## Aggregatibacter aphrophilus 30S ribosomal protein S19 (rpsS)

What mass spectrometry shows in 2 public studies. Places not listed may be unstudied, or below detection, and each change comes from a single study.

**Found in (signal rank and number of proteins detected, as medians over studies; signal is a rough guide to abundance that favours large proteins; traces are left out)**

cultured cells: no. 150 of 1600 (1 study)
HGEK-16 gingival keratinocytes (Homo sapiens with Aggregatibacter aphrophilus): no. 1900 of 3300 (1 study)
HGEK-16 gingival keratinocytes (Homo sapiens with Aggregatibacter aphrophilus with Aggregatibacter actinomycetemcomitans): no. 2100 of 3300 (1 study)